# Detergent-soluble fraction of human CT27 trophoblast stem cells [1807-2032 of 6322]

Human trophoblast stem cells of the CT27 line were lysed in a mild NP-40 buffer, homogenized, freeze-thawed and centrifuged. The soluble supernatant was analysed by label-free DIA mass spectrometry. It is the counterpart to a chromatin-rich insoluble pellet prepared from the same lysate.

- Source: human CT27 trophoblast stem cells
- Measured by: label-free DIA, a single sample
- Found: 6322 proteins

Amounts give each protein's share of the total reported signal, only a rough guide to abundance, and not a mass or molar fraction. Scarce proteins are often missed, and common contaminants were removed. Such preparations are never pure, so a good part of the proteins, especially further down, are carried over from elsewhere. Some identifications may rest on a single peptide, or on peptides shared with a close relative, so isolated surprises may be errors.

1807. ZW10 Centromere/kinetochore protein zw10 homolog: 89 ppm
1808. PFDN1 Prefoldin subunit 1: 89 ppm
1809. PICALM Phosphatidylinositol-binding clathrin assembly protein: 89 ppm
1810. NDRG3 Protein NDRG3: 89 ppm
1811. PTRH2 Peptidyl-tRNA hydrolase 2, mitochondrial: 89 ppm
1812. PABPN1 Polyadenylate-binding protein 2: 89 ppm
1813. ACAA2 3-ketoacyl-CoA thiolase, mitochondrial: 89 ppm
1814. ARMC1 Armadillo repeat-containing protein 1: 89 ppm
1815. TSG101 Tumor susceptibility gene 101 protein: 89 ppm
1816. STAT1 Signal transducer and activator of transcription 1-alpha/beta: 88 ppm
1817. COIL Coilin: 88 ppm
1818. MRPS10 Small ribosomal subunit protein uS10m: 88 ppm
1819. RIF1 Telomere-associated protein RIF1: 88 ppm
1820. KPNA3 Importin subunit alpha-4: 88 ppm
1821. TOLLIP Toll-interacting protein: 88 ppm
1822. SLC44A1 Choline transporter-like protein 1: 88 ppm
1823. NUP88 Nuclear pore complex protein Nup88: 88 ppm
1824. ZNF638 Zinc finger protein 638: 88 ppm
1825. CIAO1 Probable cytosolic iron-sulfur protein assembly protein CIAO1: 88 ppm
1826. NAA15 N-alpha-acetyltransferase 15, NatA auxiliary subunit: 87 ppm
1827. SNX5 Sorting nexin-5: 87 ppm
1828. ARID1A AT-rich interactive domain-containing protein 1A: 87 ppm
1829. SLC1A4 Neutral amino acid transporter A: 87 ppm
1830. SAMM50 Sorting and assembly machinery component 50 homolog: 87 ppm
1831. UROD Uroporphyrinogen decarboxylase: 87 ppm
1832. NDUFB9 NADH dehydrogenase [ubiquinone] 1 beta subcomplex subunit 9: 87 ppm
1833. UBE4A Ubiquitin conjugation factor E4 A: 87 ppm
1834. SUN2 SUN domain-containing protein 2: 87 ppm
1835. EIF4E Eukaryotic translation initiation factor 4E: 87 ppm
1836. RPA1 Replication protein A 70 kDa DNA-binding subunit: 87 ppm
1837. PYGL Glycogen phosphorylase, liver form: 87 ppm
1838. ERAL1 GTPase Era, mitochondrial: 86 ppm
1839. SLTM SAFB-like transcription modulator: 86 ppm
1840. UTP20 Small subunit processome component 20 homolog: 86 ppm
1841. NDUFA5 NADH dehydrogenase [ubiquinone] 1 alpha subcomplex subunit 5: 86 ppm
1842. P4HA2 Prolyl 4-hydroxylase subunit alpha-2: 86 ppm
1843. SNW1 SNW domain-containing protein 1: 86 ppm
1844. GJA1 Gap junction alpha-1 protein: 86 ppm
1845. OGT UDP-N-acetylglucosamine--peptide N-acetylglucosaminyltransferase 110 kDa subunit: 86 ppm
1846. CCNYL1 Cyclin-Y-like protein 1: 86 ppm
1847. ACSF2 Medium-chain acyl-CoA ligase ACSF2, mitochondrial: 86 ppm
1848. EXOSC10 Exosome complex component 10: 86 ppm
1849. LAMTOR3 Ragulator complex protein LAMTOR3: 86 ppm
1850. AFDN Afadin: 86 ppm
1851. SEC62 Translocation protein SEC62: 86 ppm
1852. NUFIP2 FMR1-interacting protein NUFIP2: 86 ppm
1853. NUP43 Nucleoporin Nup43: 86 ppm
1854. BRD3 Bromodomain-containing protein 3: 86 ppm
1855. BOLA2 BolA-like protein 2: 86 ppm
1856. CYBA Cytochrome b-245 light chain: 86 ppm
1857. LCK Tyrosine-protein kinase Lck: 86 ppm
1858. ZFR Zinc finger RNA-binding protein: 85 ppm
1859. NAMPT Nicotinamide phosphoribosyltransferase: 85 ppm
1860. ALG2 Alpha-1,3/1,6-mannosyltransferase ALG2: 85 ppm
1861. YIPF3 Protein YIPF3: 85 ppm
1862. NOC2L Nucleolar complex protein 2 homolog: 85 ppm
1863. PRPF3 U4/U6 small nuclear ribonucleoprotein Prp3: 85 ppm
1864. AUP1 Lipid droplet-regulating VLDL assembly factor AUP1: 85 ppm
1865. ANKRD46 Ankyrin repeat domain-containing protein 46: 85 ppm
1866. MAPK1 Mitogen-activated protein kinase 1: 84 ppm
1867. LARP1 La-related protein 1: 84 ppm
1868. SLC12A4 Solute carrier family 12 member 4: 84 ppm
1869. EXTL2 Exostosin-like 2: 84 ppm
1870. AGK Acylglycerol kinase, mitochondrial: 84 ppm
1871. GOLPH3 Golgi phosphoprotein 3: 84 ppm
1872. WBP11 WW domain-binding protein 11: 84 ppm
1873. ADGRL2 Adhesion G protein-coupled receptor L2: 84 ppm
1874. PTCD1 Pentatricopeptide repeat-containing protein 1, mitochondrial: 84 ppm
1875. CEMIP2 Cell surface hyaluronidase CEMIP2: 84 ppm
1876. GIGYF2 GRB10-interacting GYF protein 2: 84 ppm
1877. HK2 Hexokinase-2: 84 ppm
1878. THOC1 THO complex subunit 1: 84 ppm
1879. ADSS2 Adenylosuccinate synthetase isozyme 2: 84 ppm
1880. TCEA1 Transcription elongation factor A protein 1: 84 ppm
1881. MRPL21 Large ribosomal subunit protein bL21m: 84 ppm
1882. MTCH1 Mitochondrial carrier homolog 1: 84 ppm
1883. UFD1 Ubiquitin recognition factor in ER-associated degradation protein 1: 84 ppm
1884. STK26 Serine/threonine-protein kinase 26: 83 ppm
1885. ZCCHC8 Zinc finger CCHC domain-containing protein 8: 83 ppm
1886. NDUFAF4 NADH dehydrogenase [ubiquinone] 1 alpha subcomplex assembly factor 4: 83 ppm
1887. CCDC86 Coiled-coil domain-containing protein 86: 83 ppm
1888. MINDY3 Ubiquitin carboxyl-terminal hydrolase MINDY-3: 83 ppm
1889. SGPL1 Sphingosine-1-phosphate lyase 1: 83 ppm
1890. PPP6C Serine/threonine-protein phosphatase 6 catalytic subunit: 83 ppm
1891. CAPNS1 Calpain small subunit 1: 83 ppm
1892. SUPV3L1 ATP-dependent RNA helicase SUPV3L1, mitochondrial: 83 ppm
1893. EXOSC7 Exosome complex component RRP42: 83 ppm
1894. UPF1 Regulator of nonsense transcripts 1: 83 ppm
1895. PPIH Peptidyl-prolyl cis-trans isomerase H: 83 ppm
1896. NAA30 N-alpha-acetyltransferase 30: 83 ppm
1897. CSTB Cystatin-B: 83 ppm
1898. PDLIM5 PDZ and LIM domain protein 5: 83 ppm
1899. VAMP7 Vesicle-associated membrane protein 7: 83 ppm
1900. HMGCR 3-hydroxy-3-methylglutaryl-coenzyme A reductase: 82 ppm
1901. TMTC3 Protein O-mannosyl-transferase TMTC3: 82 ppm
1902. LSM7 U6 snRNA-associated Sm-like protein LSm7: 82 ppm
1903. SLC29A1 Equilibrative nucleoside transporter 1: 82 ppm
1904. S100A4 Protein S100-A4: 82 ppm
1905. ENSA Alpha-endosulfine: 82 ppm
1906. NOM1 Nucleolar MIF4G domain-containing protein 1: 82 ppm
1907. BAIAP2L1 BAR/IMD domain-containing adapter protein 2-like 1: 82 ppm
1908. PIEZO1 Piezo-type mechanosensitive ion channel component 1: 82 ppm
1909. NDUFB10 NADH dehydrogenase [ubiquinone] 1 beta subcomplex subunit 10: 82 ppm
1910. SLC4A7 Sodium bicarbonate cotransporter 3: 82 ppm
1911. YIPF4 Protein YIPF4: 82 ppm
1912. MRPS24 Small ribosomal subunit protein uS3m: 82 ppm
1913. ARHGAP8 Rho GTPase-activating protein 8: 82 ppm
1914. PKN2 Serine/threonine-protein kinase N2: 82 ppm
1915. CPSF1 Cleavage and polyadenylation specificity factor subunit 1: 82 ppm
1916. SCOC Short coiled-coil protein: 82 ppm
1917. BCAS2 Pre-mRNA-splicing factor SPF27: 82 ppm
1918. SVIP Small VCP/p97-interacting protein: 82 ppm
1919. ABHD11 sn-1-specific diacylglycerol lipase ABHD11: 81 ppm
1920. CHD5 Chromodomain-helicase-DNA-binding protein 5: 81 ppm
1921. MRPS21 Small ribosomal subunit protein bS21m: 81 ppm
1922. TAF15 TATA-binding protein-associated factor 2N: 81 ppm
1923. DNAJB6 DnaJ homolog subfamily B member 6: 81 ppm
1924. NDUFS8 NADH dehydrogenase [ubiquinone] iron-sulfur protein 8, mitochondrial: 81 ppm
1925. LGMN Legumain: 81 ppm
1926. ARGLU1 Arginine and glutamate-rich protein 1: 81 ppm
1927. BZW1 eIF5-mimic protein 2: 81 ppm
1928. SFT2D3 Vesicle transport protein SFT2C: 81 ppm
1929. UCHL1 Ubiquitin carboxyl-terminal hydrolase isozyme L1: 81 ppm
1930. RETREG3 Reticulophagy regulator 3: 81 ppm
1931. NPLOC4 Nuclear protein localization protein 4 homolog: 81 ppm
1932. CDCA8 Borealin: 81 ppm
1933. ALDH3A2 Aldehyde dehydrogenase family 3 member A2: 81 ppm
1934. TOMM7 Mitochondrial import receptor subunit TOM7 homolog: 81 ppm
1935. SLC35B2 Adenosine 3'-phospho 5'-phosphosulfate transporter 1: 80 ppm
1936. ACAD9 Complex I assembly factor ACAD9, mitochondrial: 80 ppm
1937. NOSIP Nitric oxide synthase-interacting protein: 80 ppm
1938. DDX50 ATP-dependent RNA helicase DDX50: 80 ppm
1939. PON2 Serum paraoxonase/arylesterase 2: 80 ppm
1940. DSTN Destrin: 80 ppm
1941. WLS Protein wntless homolog: 80 ppm
1942. MCM6 DNA replication licensing factor MCM6: 80 ppm
1943. B3GAT3 Galactosylgalactosylxylosylprotein 3-beta-glucuronosyltransferase 3: 80 ppm
1944. WDR44 WD repeat-containing protein 44: 80 ppm
1945. CHAMP1 Chromosome alignment-maintaining phosphoprotein 1: 80 ppm
1946. PNP Purine nucleoside phosphorylase: 80 ppm
1947. GCN1 Stalled ribosome sensor GCN1: 80 ppm
1948. LAMB3 Laminin subunit beta-3: 80 ppm
1949. ELAC2 Zinc phosphodiesterase ELAC protein 2: 80 ppm
1950. KPNA6 Importin subunit alpha-7: 80 ppm
1951. TACO1 Translational activator of cytochrome c oxidase 1: 80 ppm
1952. DST Dystonin: 80 ppm
1953. DNMT1 DNA (cytosine-5)-methyltransferase 1: 80 ppm
1954. DAB2 Disabled homolog 2: 79 ppm
1955. SAP30BP SAP30-binding protein: 79 ppm
1956. STUB1 E3 ubiquitin-protein ligase CHIP: 79 ppm
1957. DEGS1 Sphingolipid delta(4)-desaturase DES1: 79 ppm
1958. ACIN1 Apoptotic chromatin condensation inducer in the nucleus: 79 ppm
1959. YIPF6 Protein YIPF6: 79 ppm
1960. NDUFS2 NADH dehydrogenase [ubiquinone] iron-sulfur protein 2, mitochondrial: 79 ppm
1961. SLC52A2 Solute carrier family 52, riboflavin transporter, member 2: 79 ppm
1962. ANP32E Acidic leucine-rich nuclear phosphoprotein 32 family member E: 79 ppm
1963. LMF2 Lipase maturation factor 2: 79 ppm
1964. LONP2 Lon protease homolog 2, peroxisomal: 79 ppm
1965. SUPT6H Transcription elongation factor SPT6: 79 ppm
1966. TMEM160 Transmembrane protein 160: 79 ppm
1967. YLPM1 YLP motif-containing protein 1: 79 ppm
1968. TARS1 Threonine--tRNA ligase 1, cytoplasmic: 79 ppm
1969. ILK Scaffold protein ILK: 78 ppm
1970. IK Protein Red: 78 ppm
1971. SNX18 Sorting nexin-18: 78 ppm
1972. CHMP4B Charged multivesicular body protein 4b: 78 ppm
1973. FLOT2 Flotillin-2: 78 ppm
1974. THEM4 Acyl-coenzyme A thioesterase THEM4: 78 ppm
1975. PSAT1 Phosphoserine aminotransferase: 78 ppm
1976. MTA1 Metastasis-associated protein MTA1: 78 ppm
1977. DDX52 Probable ATP-dependent RNA helicase DDX52: 78 ppm
1978. POLR1D DNA-directed RNA polymerases I and III subunit RPAC2: 78 ppm
1979. TUSC3 Dolichyl-diphosphooligosaccharide--protein glycosyltransferase subunit TUSC3: 78 ppm
1980. ATP6V1F V-type proton ATPase subunit F: 78 ppm
1981. CRTAP Cartilage-associated protein: 78 ppm
1982. TTYH3 Protein tweety homolog 3: 77 ppm
1983. PPIG Peptidyl-prolyl cis-trans isomerase G: 77 ppm
1984. CROT Peroxisomal carnitine O-octanoyltransferase: 77 ppm
1985. COA7 Cytochrome c oxidase assembly factor 7: 77 ppm
1986. CWC15 Spliceosome-associated protein CWC15 homolog: 77 ppm
1987. CSTF2T Cleavage stimulation factor subunit 2 tau variant: 77 ppm
1988. UCHL3 Ubiquitin carboxyl-terminal hydrolase isozyme L3: 77 ppm
1989. POLDIP2 Polymerase delta-interacting protein 2: 77 ppm
1990. PAK2 Serine/threonine-protein kinase PAK 2: 77 ppm
1991. EXOSC4 Exosome complex component RRP41: 77 ppm
1992. MRE11 Double-strand break repair protein MRE11: 77 ppm
1993. WTAP Pre-mRNA-splicing regulator WTAP: 77 ppm
1994. UBXN1 UBX domain-containing protein 1: 77 ppm
1995. DR1 Protein Dr1: 77 ppm
1996. SORT1 Sortilin: 77 ppm
1997. CCDC51 Mitochondrial potassium channel: 77 ppm
1998. SUOX Sulfite oxidase, mitochondrial: 77 ppm
1999. SHROOM2 Protein Shroom2: 77 ppm
2000. CCDC134 Coiled-coil domain-containing protein 134: 77 ppm
2001. CDH5 Cadherin-5: 76 ppm
2002. NKRF NF-kappa-B-repressing factor: 76 ppm
2003. EPS8L2 Epidermal growth factor receptor kinase substrate 8-like protein 2: 76 ppm
2004. WDR33 pre-mRNA 3' end processing protein WDR33: 76 ppm
2005. GSR Glutathione reductase, mitochondrial: 76 ppm
2006. CPSF2 Cleavage and polyadenylation specificity factor subunit 2: 76 ppm
2007. SPNS1 Protein spinster homolog 1: 76 ppm
2008. PIGBOS1 Protein PIGBOS1: 76 ppm
2009. SMARCB1 SWI/SNF-related matrix-associated actin-dependent regulator of chromatin subfamily B member 1: 76 ppm
2010. SMC4 Structural maintenance of chromosomes protein 4: 76 ppm
2011. TSPY8/TSPY9/TSPY2/… Testis-specific Y-encoded protein 8: 75 ppm
2012. PALLD Palladin: 75 ppm
2013. PPFIBP1 Liprin-beta-1: 75 ppm
2014. UCHL5 Ubiquitin carboxyl-terminal hydrolase isozyme L5: 75 ppm
2015. GOLIM4 Golgi integral membrane protein 4: 75 ppm
2016. TOR1B Torsin-1B: 75 ppm
2017. TMT1A Thiol S-methyltransferase TMT1A: 75 ppm
2018. FLII Protein flightless-1 homolog: 75 ppm
2019. SLX9 Ribosome biogenesis protein SLX9 homolog: 75 ppm
2020. TRAPPC3 Trafficking protein particle complex subunit 3: 75 ppm
2021. BUB3 Mitotic checkpoint protein BUB3: 75 ppm
2022. INA Alpha-internexin: 75 ppm
2023. MAPK15 Mitogen-activated protein kinase 15: 75 ppm
2024. PTGES2 Prostaglandin E synthase 2: 75 ppm
2025. ESYT2 Extended synaptotagmin-2: 75 ppm
2026. HIC2 Hypermethylated in cancer 2 protein: 75 ppm
2027. PCYOX1 Prenylcysteine oxidase 1: 75 ppm
2028. BAD Bcl2-associated agonist of cell death: 75 ppm
2029. GDE1 Glycerophosphodiester phosphodiesterase 1: 74 ppm
2030. CARS2 Probable cysteine--tRNA ligase, mitochondrial: 74 ppm
2031. BSDC1 BSD domain-containing protein 1: 74 ppm
2032. DDX27 Probable ATP-dependent RNA helicase DDX27: 74 ppm